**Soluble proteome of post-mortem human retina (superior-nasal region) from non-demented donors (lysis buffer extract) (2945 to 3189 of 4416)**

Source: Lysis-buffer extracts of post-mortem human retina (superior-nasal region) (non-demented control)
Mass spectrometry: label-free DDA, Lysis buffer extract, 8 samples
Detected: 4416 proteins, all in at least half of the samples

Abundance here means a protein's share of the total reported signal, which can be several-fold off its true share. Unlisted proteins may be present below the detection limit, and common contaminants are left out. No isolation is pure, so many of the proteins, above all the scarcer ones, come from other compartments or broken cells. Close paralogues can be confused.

CREB1 Cyclic AMP-responsive element-binding protein 1 [5.9 ppm, annotated in: nucleus]
SMNDC1 Survival of motor neuron-related-splicing factor 30 [5.9 ppm, annotated in: nucleus and cajal body]
BRCC3 Lys-63-specific deubiquitinase BRCC36 [5.9 ppm, annotated in: nucleus and cytoplasm]
THYN1 Thymocyte nuclear protein 1 [5.9 ppm, annotated in: nucleus]
LYZ Lysozyme C [5.9 ppm, annotated in: secreted]
SVIP Small VCP/p97-interacting protein [5.9 ppm, annotated in: membrane and smooth endoplasmic reticulum membrane]
RPL37A Large ribosomal subunit protein eL43 [5.9 ppm, annotated in: cytoplasm]
HMGCS1 Hydroxymethylglutaryl-CoA synthase, cytoplasmic [5.9 ppm, annotated in: cytoplasm]
ARHGAP1 Rho GTPase-activating protein 1 [5.9 ppm, seen in 7 of 8, annotated in: cytoplasm]
ECHDC3 Enoyl-CoA hydratase domain-containing protein 3, mitochondrial [5.9 ppm, annotated in: mitochondrion]
TP53I3 Quinone oxidoreductase PIG3 [5.8 ppm, seen in 7 of 8]
DCTN6 Dynactin subunit 6 [5.8 ppm, annotated in: cytoplasm and cytoskeleton]
VAMP1 Vesicle-associated membrane protein 1 [5.8 ppm, annotated in: cytoplasmic vesicle and secretory vesicle]
MIA2 Melanoma inhibitory activity protein 2 [5.8 ppm, seen in 7 of 8, annotated in: endoplasmic reticulum]
BROX BRO1 domain-containing protein BROX [5.8 ppm, annotated in: nucleus]
MRPL39 Large ribosomal subunit protein mL39 [5.8 ppm, annotated in: mitochondrion]
LAMTOR3 Ragulator complex protein LAMTOR3 [5.8 ppm, annotated in: late endosome membrane]
HPCAL4 Hippocalcin-like protein 4 [5.8 ppm]
RAD21 Double-strand-break repair protein rad21 homolog [5.8 ppm, annotated in: nucleus and chromosome]
ARIH1 E3 ubiquitin-protein ligase ARIH1 [5.8 ppm, annotated in: cytoplasm and nucleus]
CHMP1A Charged multivesicular body protein 1a [5.8 ppm, annotated in: cytoplasm and endosome membrane]
RSF1 Remodeling and spacing factor 1 [5.7 ppm, annotated in: nucleus]
ACOT1 Acyl-coenzyme A thioesterase 1 [5.7 ppm, annotated in: cytoplasm and cytosol]
MRPL37 Large ribosomal subunit protein mL37 [5.7 ppm, annotated in: mitochondrion]
MTCL3 Microtubule cross-linking factor 3 [5.7 ppm, annotated in: membrane]
PTPRN2 Receptor-type tyrosine-protein phosphatase N2 [5.7 ppm, seen in 7 of 8, annotated in: cytoplasmic vesicle and secretory vesicle membrane]
DHTKD1 2-oxoadipate dehydrogenase complex component E1 [5.7 ppm, annotated in: mitochondrion]
POFUT1 GDP-fucose protein O-fucosyltransferase 1 [5.7 ppm, seen in 7 of 8, annotated in: endoplasmic reticulum]
COL4A5 Collagen alpha-5(IV) chain [5.7 ppm, seen in 7 of 8, annotated in: secreted and extracellular space]
ADAM10 Disintegrin and metalloproteinase domain-containing protein 10 [5.7 ppm, annotated in: cell membrane and Golgi]
MMUT Methylmalonyl-CoA mutase, mitochondrial [5.7 ppm, annotated in: mitochondrion and cytoplasm]
OGN Mimecan [5.6 ppm, annotated in: secreted and extracellular space]
LAMTOR1 Ragulator complex protein LAMTOR1 [5.6 ppm, annotated in: lysosome and late endosome membrane]
IER3IP1 Immediate early response 3-interacting protein 1 [5.6 ppm, seen in 6 of 8, annotated in: endoplasmic reticulum]
EHD3 EH domain-containing protein 3 [5.6 ppm, annotated in: recycling endosome membrane and cell membrane]
ACTA2 Actin, aortic smooth muscle [5.6 ppm, annotated in: cytoplasm and cytoskeleton]
TRMT5 tRNA (guanine(37)-N(1))-methyltransferase [5.6 ppm, annotated in: mitochondrion and nucleus]
HEG1 Protein HEG homolog 1 [5.6 ppm, annotated in: cell membrane and cell junction]
SYNGAP1 Ras/Rap GTPase-activating protein SynGAP [5.6 ppm]
CRX Cone-rod homeobox protein [5.6 ppm, annotated in: nucleus]
ELMOD2 ELMO domain-containing protein 2 [5.6 ppm]
RPE Ribulose-phosphate 3-epimerase [5.6 ppm]
ENPP4 Bis(5'-adenosyl)-triphosphatase ENPP4 [5.6 ppm, annotated in: cell membrane]
SART3 Spliceosome associated factor 3, U4/U6 recycling protein [5.6 ppm, annotated in: nucleus and nucleoplasm]
MRC2 C-type mannose receptor 2 [5.5 ppm, annotated in: membrane]
LYN Tyrosine-protein kinase Lyn [5.5 ppm, annotated in: cell membrane and nucleus]
CTTNBP2 Cortactin-binding protein 2 [5.5 ppm, annotated in: cytoplasm and cell cortex]
FXR2 RNA-binding protein FXR2 [5.5 ppm, annotated in: cytoplasm and cytoplasmic ribonucleoprotein granule]
EIF3F Eukaryotic translation initiation factor 3 subunit F [5.5 ppm, annotated in: cytoplasm]
BNIP3L BCL2/adenovirus E1B 19 kDa protein-interacting protein 3-like [5.5 ppm, annotated in: nucleus and endoplasmic reticulum]
CACNB2 Voltage-dependent L-type calcium channel subunit beta-2 [5.5 ppm, annotated in: cell membrane and sarcolemma]
NUP214 Nuclear pore complex protein Nup214 [5.5 ppm, annotated in: nucleus and nuclear pore complex]
GPR37L1 G-protein coupled receptor 37-like 1 [5.5 ppm, annotated in: cell membrane and cell projection]
TMEM14C Transmembrane protein 14C [5.5 ppm, annotated in: mitochondrion]
MRPL38 Large ribosomal subunit protein mL38 [5.5 ppm, annotated in: mitochondrion]
TMEM192 Transmembrane protein 192 [5.5 ppm, seen in 6 of 8, annotated in: lysosome and late endosome]
CARMIL2 Capping protein, Arp2/3 and myosin-I linker protein 2 [5.5 ppm, annotated in: cytoplasm and cytoskeleton]
STX8 Syntaxin-8 [5.5 ppm, annotated in: membrane]
XRCC1 DNA repair protein XRCC1 [5.4 ppm, annotated in: nucleus and chromosome]
CTSC Dipeptidyl peptidase 1 [5.4 ppm, annotated in: lysosome]
MRPL9 Large ribosomal subunit protein bL9m [5.4 ppm, annotated in: mitochondrion]
IGKV3-7 Probable non-functional immunoglobulin kappa variable 3-7 [5.4 ppm, annotated in: secreted and cell membrane]
VIRMA Protein virilizer homolog [5.4 ppm, seen in 7 of 8, annotated in: nucleus and nucleoplasm]
TBC1D10B TBC1 domain family member 10B [5.4 ppm, annotated in: cytoplasm and cell membrane]
TOMM40 Mitochondrial import receptor subunit TOM40 homolog [5.4 ppm, annotated in: mitochondrion]
PLRG1 Pleiotropic regulator 1 [5.4 ppm, annotated in: nucleus]
GPR37 Prosaposin receptor GPR37 [5.4 ppm, annotated in: cell projection and dendrite]
TOR1AIP2 Torsin-1A-interacting protein 2 [5.4 ppm, annotated in: endoplasmic reticulum and nucleus]
CDK5RAP3 CDK5 regulatory subunit-associated protein 3 [5.4 ppm, annotated in: endoplasmic reticulum and cytoplasm]
TYW5 tRNA wybutosine-synthesizing protein 5 [5.4 ppm]
ABCB7 Iron-sulfur clusters transporter ABCB7, mitochondrial [5.4 ppm, annotated in: mitochondrion]
SNX5 Sorting nexin-5 [5.4 ppm, seen in 7 of 8, annotated in: endosome and early endosome]
POLDIP3 Polymerase delta-interacting protein 3 [5.3 ppm, annotated in: nucleus and cytoplasm]
POLR2F DNA-directed RNA polymerases I, II, and III subunit RPABC2 [5.3 ppm, annotated in: nucleus and nucleolus]
IGSF1 Immunoglobulin superfamily member 1 [5.3 ppm, annotated in: membrane and secreted]
ARMC1 Armadillo repeat-containing protein 1 [5.3 ppm, annotated in: cytoplasm and mitochondrion]
ANKFY1 Rabankyrin-5 [5.3 ppm, annotated in: cytoplasm and endosome membrane]
KIF1B Kinesin-like protein KIF1B [5.3 ppm, annotated in: cytoplasm and cytoskeleton]
TOR1A Torsin-1A [5.3 ppm, annotated in: endoplasmic reticulum and nucleus]
TIMM13 Mitochondrial import inner membrane translocase subunit Tim13 [5.3 ppm, annotated in: mitochondrion]
UBA6 Ubiquitin-like modifier-activating enzyme 6 [5.3 ppm]
PHAX Phosphorylated adapter RNA export protein [5.3 ppm, annotated in: nucleus and nucleoplasm]
APOC1 Apolipoprotein C-I [5.3 ppm, seen in 7 of 8, annotated in: secreted]
PLS1 Plastin-1 [5.3 ppm, annotated in: cytoplasm and cell projection]
SDF2L1 Stromal cell-derived factor 2-like protein 1 [5.3 ppm, annotated in: endoplasmic reticulum]
ARRB1 Beta-arrestin-1 [5.3 ppm, annotated in: cytoplasm and nucleus]
CACNG8 Voltage-dependent calcium channel gamma-8 subunit [5.3 ppm, annotated in: cell membrane and postsynaptic density membrane]
NDUFS7 NADH dehydrogenase [ubiquinone] iron-sulfur protein 7, mitochondrial [5.3 ppm, annotated in: mitochondrion]
MIEN1 Migration and invasion enhancer 1 [5.3 ppm, annotated in: cytoplasm and cytosol]
RAB6D Ras-related protein Rab-6D [5.3 ppm, seen in 7 of 8]
HTATSF1 17S U2 SnRNP complex component HTATSF1 [5.3 ppm, annotated in: nucleus and chromosome]
TMT1B Thiol S-methyltransferase TMT1B [5.3 ppm, annotated in: endoplasmic reticulum and lipid droplet]
MRPL1 Large ribosomal subunit protein uL1m [5.3 ppm, annotated in: mitochondrion]
IAH1 Isoamyl acetate-hydrolyzing esterase 1 homolog [5.3 ppm]
MTX1 Metaxin-1 [5.2 ppm, annotated in: membrane and mitochondrion]
EFNB1 Ephrin-B1 [5.2 ppm, seen in 6 of 8, annotated in: cell membrane and membrane raft]
PI4K2A Phosphatidylinositol 4-kinase type 2-alpha [5.2 ppm, seen in 7 of 8, annotated in: Golgi and membrane raft]
HSPA1L Heat shock 70 kDa protein 1-like [5.2 ppm]
GOLGA5 Golgin subfamily A member 5 [5.2 ppm, annotated in: Golgi]
SNAP23 Synaptosomal-associated protein 23 [5.2 ppm, annotated in: cell membrane and synapse]
IRAG1 Inositol 1,4,5-triphosphate receptor associated 1 [5.2 ppm, annotated in: cytoplasm and perinuclear region]
OARD1 ADP-ribose glycohydrolase OARD1 [5.2 ppm, annotated in: nucleus and nucleoplasm]
KHDRBS2 KH domain-containing, RNA-binding, signal transduction-associated protein 2 [5.2 ppm, seen in 7 of 8, annotated in: nucleus]
CYBRD1 Plasma membrane ascorbate-dependent reductase CYBRD1 [5.2 ppm, annotated in: cell membrane and apical cell membrane]
PHACTR1 Phosphatase and actin regulator 1 [5.2 ppm, annotated in: cytoplasm and synapse]
GIPC1 PDZ domain-containing protein GIPC1 [5.2 ppm, seen in 7 of 8, annotated in: cytoplasm and membrane]
PLP2 Proteolipid protein 2 [5.2 ppm, annotated in: membrane]
BORCS5 BLOC-1-related complex subunit 5 [5.2 ppm, annotated in: lysosome]
UCHL5 Ubiquitin carboxyl-terminal hydrolase isozyme L5 [5.2 ppm, annotated in: cytoplasm and nucleus]
APPL1 DCC-interacting protein 13-alpha [5.2 ppm, annotated in: early endosome membrane and nucleus]
GCA Grancalcin [5.1 ppm, annotated in: cytoplasm and cytoplasmic granule membrane]
ATP5MK ATP synthase F(0) complex subunit k, mitochondrial [5.1 ppm, annotated in: mitochondrion]
GABRA1 Gamma-aminobutyric acid receptor subunit alpha-1 [5.1 ppm, seen in 6 of 8, annotated in: postsynaptic cell membrane and cell membrane]
NIPSNAP3A Protein NipSnap homolog 3A [5.1 ppm, annotated in: cytoplasm and cytosol]
REPS2 RalBP1-associated Eps domain-containing protein 2 [5.1 ppm, annotated in: cytoplasm]
TRMT61A tRNA (adenine(58)-N(1))-methyltransferase catalytic subunit TRMT61A [5.1 ppm, annotated in: nucleus]
SLC7A8 Large neutral amino acids transporter small subunit 2 [5.1 ppm, annotated in: cell membrane and basolateral cell membrane]
ADPGK ADP-dependent glucokinase [5.1 ppm, annotated in: secreted]
STK32C Serine/threonine-protein kinase 32C [5.1 ppm]
TMEM237 Transmembrane protein 237 [5.1 ppm, annotated in: membrane and cell projection]
NT5DC1 5'-nucleotidase domain-containing protein 1 [5.1 ppm, seen in 7 of 8]
LRRC59 Leucine-rich repeat-containing protein 59 [5.1 ppm, annotated in: microsome membrane and endoplasmic reticulum]
TACO1 Translational activator of cytochrome c oxidase 1 [5.1 ppm, annotated in: mitochondrion]
SORCS2 VPS10 domain-containing receptor SorCS2 [5.1 ppm, annotated in: cell membrane and cell projection]
GLOD5 Glyoxalase domain-containing protein 5 [5.1 ppm, seen in 7 of 8]
SERPINA7 Thyroxine-binding globulin [5.1 ppm, annotated in: secreted]
CARMIL1 F-actin-uncapping protein LRRC16A [5.1 ppm, seen in 7 of 8, annotated in: cytoplasm and cytoskeleton]
SMTN Smoothelin [5.1 ppm, annotated in: cytoplasm and cytoskeleton]
MAPK8IP3 C-Jun-amino-terminal kinase-interacting protein 3 [5 ppm, annotated in: cytoplasm and Golgi]
SPTB Spectrin beta chain, erythrocytic [5 ppm, annotated in: cytoplasm and cytoskeleton]
CTCF Transcriptional repressor CTCF [5 ppm, annotated in: nucleus and nucleoplasm]
ARHGEF37 Rho guanine nucleotide exchange factor 37 [5 ppm, seen in 6 of 8]
TFAM Transcription factor A, mitochondrial [5 ppm, annotated in: mitochondrion]
RHEB GTP-binding protein Rheb [5 ppm, annotated in: endomembrane system and lysosome]
CCDC51 Mitochondrial potassium channel [5 ppm, annotated in: mitochondrion]
MECR Enoyl-[acyl-carrier-protein] reductase, mitochondrial [5 ppm, annotated in: mitochondrion and cytoplasm]
STX16 Syntaxin-16 [5 ppm, annotated in: Golgi and cytoplasm]
UBQLN4 Ubiquilin-4 [5 ppm, annotated in: nucleus and cytoplasm]
COPRS Coordinator of PRMT5 and differentiation stimulator [5 ppm, annotated in: nucleus]
FEN1 Flap endonuclease 1 [5 ppm, annotated in: nucleus and nucleolus]
CA8 Carbonic anhydrase-related protein [4.9 ppm]
PDZD8 PDZ domain-containing protein 8 [4.9 ppm, annotated in: endoplasmic reticulum]
SLC22A8 Organic anion transporter 3 [4.9 ppm, annotated in: basolateral cell membrane]
ARHGEF12 Rho guanine nucleotide exchange factor 12 [4.9 ppm, seen in 7 of 8, annotated in: cytoplasm and membrane]
H2AC20 Histone H2A type 2-C [4.9 ppm, seen in 7 of 8, annotated in: nucleus and chromosome]
ATP13A1 Endoplasmic reticulum transmembrane helix translocase [4.9 ppm, seen in 7 of 8, annotated in: endoplasmic reticulum]
IGF2BP2 Insulin-like growth factor 2 mRNA-binding protein 2 [4.9 ppm, annotated in: nucleus and cytoplasm]
PLEKHB1 Pleckstrin homology domain-containing family B member 1 [4.9 ppm, annotated in: membrane and cytoplasm]
ACBD5 Acyl-CoA-binding domain-containing protein 5 [4.9 ppm, annotated in: peroxisome]
OGA Protein O-GlcNAcase [4.9 ppm, seen in 7 of 8, annotated in: nucleus and cytoplasm]
CHTOP Chromatin target of PRMT1 protein [4.9 ppm, annotated in: nucleus and nucleolus]
PPBP Platelet basic protein [4.9 ppm, annotated in: secreted]
LCLAT1 Lysocardiolipin acyltransferase 1 [4.9 ppm, annotated in: endoplasmic reticulum]
C4A Complement C4-A [4.9 ppm, seen in 5 of 8, annotated in: secreted and synapse]
PALM2AKAP2 PALM2-AKAP2 fusion protein [4.9 ppm, annotated in: apical cell membrane]
CHD4 Chromodomain-helicase-DNA-binding protein 4 [4.9 ppm, annotated in: nucleus and cytoplasm]
FOLH1 Glutamate carboxypeptidase 2 [4.9 ppm, annotated in: cell membrane and cytoplasm]
ACOT2 Acyl-coenzyme A thioesterase 2, mitochondrial [4.9 ppm, annotated in: mitochondrion]
ROCK2 Rho-associated protein kinase 2 [4.8 ppm, annotated in: cytoplasm and cell membrane]
AKT1S1 Proline-rich AKT1 substrate 1 [4.8 ppm, annotated in: cytoplasm and cytosol]
FGD4 FYVE, RhoGEF and PH domain-containing protein 4 [4.8 ppm, annotated in: cytoplasm and cytoskeleton]
NFS1 Cysteine desulfurase [4.8 ppm, annotated in: mitochondrion and cytoplasm]
COA4 Cytochrome c oxidase assembly factor 4 homolog, mitochondrial [4.8 ppm, seen in 6 of 8, annotated in: mitochondrion]
TOMM22 Mitochondrial import receptor subunit TOM22 homolog [4.8 ppm, annotated in: mitochondrion]
GDPD2 Glycerophosphoinositol inositolphosphodiesterase GDPD2 [4.8 ppm, annotated in: cell membrane and cytoplasm]
FERMT2 Fermitin family homolog 2 [4.8 ppm, annotated in: cytoplasm and cell cortex]
HOMER2 Homer protein homolog 2 [4.8 ppm, annotated in: cytoplasm and cell membrane]
POLR2C DNA-directed RNA polymerase II subunit RPB3 [4.8 ppm, annotated in: nucleus]
VAC14 Protein VAC14 homolog [4.8 ppm, annotated in: endosome membrane and microsome membrane]
ATXN2 Ataxin-2 [4.8 ppm, seen in 7 of 8, annotated in: cytoplasm]
CLCC1 Chloride channel CLIC-like protein 1 [4.8 ppm, annotated in: endoplasmic reticulum]
MADD MAP kinase-activating death domain protein [4.8 ppm, annotated in: cell membrane and cytoplasm]
BCAP29 B-cell receptor-associated protein 29 [4.8 ppm, annotated in: endoplasmic reticulum]
PPP1R8 Nuclear inhibitor of protein phosphatase 1 [4.8 ppm, annotated in: nucleus and cytoplasm]
PPP4R4 Serine/threonine-protein phosphatase 4 regulatory subunit 4 [4.7 ppm, seen in 7 of 8, annotated in: cytoplasm]
BBS2 BBSome complex member BBS2 [4.7 ppm, annotated in: cell projection and cilium membrane]
OCIAD2 OCIA domain-containing protein 2 [4.7 ppm, annotated in: endosome and mitochondrion]
BORCS6 BLOC-1-related complex subunit 6 [4.7 ppm, annotated in: lysosome]
IGFBP6 Insulin-like growth factor-binding protein 6 [4.7 ppm, annotated in: secreted]
PPP4R2 Serine/threonine-protein phosphatase 4 regulatory subunit 2 [4.7 ppm, annotated in: cytoplasm and cytoskeleton]
WASH2P WAS protein family homolog 2 [4.7 ppm, annotated in: early endosome membrane and recycling endosome membrane]
SEMA4B Semaphorin-4B [4.7 ppm, annotated in: membrane]
FAM210A Protein FAM210A [4.7 ppm, seen in 7 of 8, annotated in: membrane and mitochondrion]
PPIF Peptidyl-prolyl cis-trans isomerase F, mitochondrial [4.7 ppm, annotated in: mitochondrion]
REEP1 Receptor expression-enhancing protein 1 [4.7 ppm, seen in 7 of 8, annotated in: membrane and mitochondrion]
TMEM163 Transmembrane protein 163 [4.7 ppm, annotated in: cytoplasmic vesicle and secretory vesicle]
RAP2A Ras-related protein Rap-2a [4.7 ppm, annotated in: midbody and cell projection]
BCL2L1 Bcl-2-like protein 1 [4.7 ppm, seen in 7 of 8, annotated in: mitochondrion and cytoplasmic vesicle]
MRPL49 Large ribosomal subunit protein mL49 [4.7 ppm, seen in 7 of 8, annotated in: mitochondrion]
SEL1L Protein sel-1 homolog 1 [4.6 ppm, annotated in: endoplasmic reticulum]
MYOF Myoferlin [4.6 ppm, annotated in: cell membrane and nucleus]
FDFT1 Squalene synthase [4.6 ppm, annotated in: endoplasmic reticulum]
PKIA cAMP-dependent protein kinase inhibitor alpha [4.6 ppm]
AGPAT1 1-acyl-sn-glycerol-3-phosphate acyltransferase alpha [4.6 ppm, annotated in: endoplasmic reticulum]
PIN4 Peptidyl-prolyl cis-trans isomerase NIMA-interacting 4 [4.6 ppm, annotated in: nucleus and nucleolus]
CAMKK2 Calcium/calmodulin-dependent protein kinase kinase 2 [4.6 ppm, seen in 7 of 8, annotated in: nucleus and cytoplasm]
CIZ1 Cip1-interacting zinc finger protein [4.6 ppm, seen in 7 of 8, annotated in: nucleus]
TTC19 Tetratricopeptide repeat protein 19, mitochondrial [4.6 ppm, seen in 7 of 8, annotated in: mitochondrion]
APBA1 Amyloid-beta A4 precursor protein-binding family A member 1 [4.6 ppm, annotated in: cytoplasm and perinuclear region]
EIF2A Eukaryotic translation initiation factor 2A [4.6 ppm, seen in 7 of 8]
HLA-E HLA class I histocompatibility antigen, alpha chain E [4.6 ppm, seen in 7 of 8, annotated in: cell membrane and Golgi]
TYMP Thymidine phosphorylase [4.6 ppm]
ERICH5 Glutamate-rich protein 5 [4.6 ppm, seen in 7 of 8]
EXOG Nuclease EXOG, mitochondrial [4.5 ppm, annotated in: mitochondrion]
ITGA3 Integrin alpha-3 [4.5 ppm, annotated in: cell membrane and cell projection]
VMA22 Vacuolar ATPase assembly protein VMA22 [4.5 ppm, annotated in: endosome and lysosome]
FAM50A Protein FAM50A [4.5 ppm, seen in 7 of 8, annotated in: nucleus]
NCOA7 Nuclear receptor coactivator 7 [4.5 ppm, annotated in: nucleus]
SRGAP2 SLIT-ROBO Rho GTPase-activating protein 2 [4.5 ppm, annotated in: cell membrane and cell projection]
MFAP1 Microfibrillar-associated protein 1 [4.5 ppm, annotated in: nucleus]
GIGYF2 GRB10-interacting GYF protein 2 [4.5 ppm, seen in 5 of 8]
OXSR1 Serine/threonine-protein kinase OSR1 [4.5 ppm, annotated in: cytoplasm]
CSNK2A2 Casein kinase II subunit alpha' [4.5 ppm, annotated in: nucleus and cytoplasm]
SYNE2 Nesprin-2 [4.5 ppm, annotated in: nucleus and sarcoplasmic reticulum membrane]
CPD Carboxypeptidase D [4.5 ppm, annotated in: cell membrane]
MRPL27 Large ribosomal subunit protein bL27m [4.5 ppm, seen in 7 of 8, annotated in: mitochondrion]
EVL Ena/VASP-like protein [4.5 ppm, annotated in: cytoplasm and cytoskeleton]
ABCA7 Phospholipid-transporting ATPase ABCA7 [4.4 ppm, annotated in: cell membrane and Golgi]
CAPRIN2 Caprin-2 [4.4 ppm, seen in 7 of 8, annotated in: cytoplasm and mitochondrion]
SCIN Scinderin [4.4 ppm, annotated in: cytoplasm and cytoskeleton]
SWAP70 Switch-associated protein 70 [4.4 ppm, annotated in: cytoplasm and cell membrane]
SYNRG Synergin gamma [4.4 ppm, annotated in: cytoplasm and Golgi]
CXADR Coxsackievirus and adenovirus receptor [4.4 ppm, seen in 7 of 8, annotated in: cell membrane and basolateral cell membrane]
SMYD5 Protein-lysine N-trimethyltransferase SMYD5 [4.4 ppm, annotated in: cytoplasm]
SCAF4 SR-related and CTD-associated factor 4 [4.4 ppm, seen in 7 of 8, annotated in: nucleus]
DPP8 Dipeptidyl peptidase 8 [4.4 ppm, seen in 7 of 8, annotated in: cytoplasm]
BPNT2 Golgi-resident adenosine 3',5'-bisphosphate 3'-phosphatase [4.4 ppm, annotated in: Golgi]
SORT1 Sortilin [4.4 ppm, annotated in: Golgi and endosome membrane]
FSD1L FSD1-like protein [4.4 ppm]
HSPA13 Heat shock 70 kDa protein 13 [4.4 ppm, annotated in: microsome and endoplasmic reticulum]
EFR3A Protein EFR3 homolog A [4.4 ppm, annotated in: cell membrane and cytoplasm]
GAB1 GRB2-associated-binding protein 1 [4.4 ppm]
SCRIB Protein scribble homolog [4.4 ppm, annotated in: cell membrane and cell junction]
SZRD1 SUZ RNA-binding domain-containing [4.4 ppm, seen in 7 of 8]
SMARCE1 SWI/SNF-related matrix-associated actin-dependent regulator of chromatin subfamily E member 1 [4.4 ppm, annotated in: nucleus]
C12orf57 Protein C10 [4.4 ppm, annotated in: cytoplasm]
ISCA1 Iron-sulfur cluster assembly 1 homolog, mitochondrial [4.3 ppm, annotated in: mitochondrion]
PDK3 [Pyruvate dehydrogenase (acetyl-transferring)] kinase isozyme 3, mitochondrial [4.3 ppm, seen in 7 of 8, annotated in: mitochondrion]
RGS9BP Regulator of G-protein signaling 9-binding protein [4.3 ppm, annotated in: membrane]
ARL8B ADP-ribosylation factor-like protein 8B [4.3 ppm, seen in 7 of 8, annotated in: late endosome membrane and lysosome]
FMN1 Formin-1 [4.3 ppm, annotated in: nucleus and cytoplasm]
MRTO4 mRNA turnover protein 4 homolog [4.3 ppm, seen in 7 of 8, annotated in: nucleus and nucleolus]
CABP5 Calcium-binding protein 5 [4.3 ppm, annotated in: cytoplasm]
MBOAT7 Membrane-bound acylglycerophosphatidylinositol O-acyltransferase MBOAT7 [4.3 ppm, annotated in: endoplasmic reticulum]
C3orf20 Uncharacterized protein C3orf20 [4.3 ppm, seen in 7 of 8, annotated in: membrane]